Title: Effect of 24 h hypoxia on the cell-surface proteome of human U87MG glioma cells

U87MG glioma cells were kept for 24 hours at either 1% or 21% oxygen. Their surface proteins were then labelled with a membrane-impermeable biotin and captured on streptavidin. Low oxygen stabilizes the transcription factor HIF-1alpha, which switches on genes for glucose uptake, glycolysis and pH regulation.

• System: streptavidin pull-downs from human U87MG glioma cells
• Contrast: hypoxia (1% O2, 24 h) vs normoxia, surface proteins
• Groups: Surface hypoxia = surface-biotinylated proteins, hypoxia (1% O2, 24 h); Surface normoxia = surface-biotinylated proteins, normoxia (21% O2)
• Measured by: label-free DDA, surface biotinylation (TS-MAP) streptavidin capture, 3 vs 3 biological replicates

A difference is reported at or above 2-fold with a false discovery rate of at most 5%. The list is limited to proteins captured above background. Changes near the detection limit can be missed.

Of 1692 proteins tested, 21 were higher and 15 lower in “Surface hypoxia” than in “Surface normoxia”.

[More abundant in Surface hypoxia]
Tissue factor (F3): 18×, 3/3 agree, q=0.0005; Carbonic anhydrase 9 (CA9): 9.6×, 3/3 agree, q=3e-07; Solute carrier family 2, facilitated glucose transporter member 3 (SLC2A3): 5.8×, 3/3 agree, q=0.01; F-actin-capping protein subunit beta (CAPZB): 4.6×, 3/3 agree, q=0.0001; RNA-binding protein FXR2 (FXR2): 3.5×, 3/3 agree, q=0.005; Septin-11 (SEPTIN11): 3.2×, 3/3 agree, q=0.001; Moesin (MSN): 3.1×, 3/3 agree, q=0.05; Solute carrier family 2, facilitated glucose transporter member 1 (SLC2A1): 2.9×, 3/3 agree, q=0.0003; ADP-ribosylation factor 4 (ARF4): 2.7×, 3/3 agree, q=0.002; Layilin (LAYN): 2.4×, 3/3 agree, q=0.008; Numb-like protein (NUMBL): 2.4×, 3/3 agree, q=0.004; Septin-2 (SEPTIN2): 2.4×, 3/3 agree, q=0.002; Gap junction alpha-1 protein (GJA1): 2.3×, 3/3 agree, q=0.04; Collagen alpha-3(VI) chain (COL6A3): 2.2×, 3/3 agree, q=0.002; Spectrin alpha chain, non-erythrocytic 1 (SPTAN1): 2.2×, 3/3 agree, q=0.005; Heterogeneous nuclear ribonucleoprotein F (HNRNPF): 2.1×, 3/3 agree, q=0.002; Bifunctional phosphoribosylaminoimidazole carboxylase/phosphoribosylaminoimidazole succinocarboxamide synthetase (PAICS): 2.1×, 3/3 agree, q=0.008; Actin-related protein 3 (ACTR3): 2.1×, 3/3 agree, q=0.03.

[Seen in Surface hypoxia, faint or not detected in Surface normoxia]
Cytosolic Fe-S cluster assembly factor NUBP2 (NUBP2): 3/3 replicates; Insulin-like growth factor-binding protein 3 (IGFBP3): 3/3 replicates; Fructose-bisphosphate aldolase C (ALDOC): 3/3 replicates.

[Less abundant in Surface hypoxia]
E3 ubiquitin-protein ligase NEDD4 (NEDD4): 3.9×, 3/3 agree, q=0.001; Low-density lipoprotein receptor-related protein 8 (LRP8): 3.7×, 3/3 agree, q=0.003; Sodium-coupled neutral amino acid symporter 2 (SLC38A2): 3.5×, 3/3 agree, q=0.0003; Apolipoprotein E (APOE): 3.3×, 3/3 agree, q=0.001; V-type proton ATPase 116 kDa subunit a 1 (ATP6V0A1): 2.9×, 3/3 agree, q=0.02; ATP-dependent RNA helicase DHX29 (DHX29): 2.7×, 3/3 agree, q=0.04; Adhesion G-protein coupled receptor G1 (ADGRG1): 2.7×, 3/3 agree, q=0.001; Anthrax toxin receptor 2 (ANTXR2): 2.2×, 3/3 agree, q=0.006; Dimethyladenosine transferase 1, mitochondrial (TFB1M): 2.1×, 3/3 agree, q=0.02; Smoothelin (SMTN): 2.1×, 3/3 agree, q=0.003; Sequestosome-1 (SQSTM1): 2.1×, 3/3 agree, q=0.003; Proliferation marker protein Ki-67 (MKI67): 2×, 3/3 agree, q=0.01; Claudin-12 (CLDN12): 2×, 3/3 agree, q=0.02.

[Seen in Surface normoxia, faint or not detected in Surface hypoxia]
Ubiquitin-protein ligase E3C (UBE3C): 3/3 replicates; Syntaxin-12 (STX12): 3/3 replicates.

Known hypoxia-inducible genes rise: carbonic anhydrase 9, the glucose transporters GLUT1 and GLUT3 (SLC2A1, SLC2A3), aldolase A and tissue factor. Aldolase C and IGFBP3 were detected only under hypoxia. Apolipoprotein E and LRP8 fall; some intracellular proteins such as glycolytic enzymes are co-captured by this method, so not every hit is a true surface protein.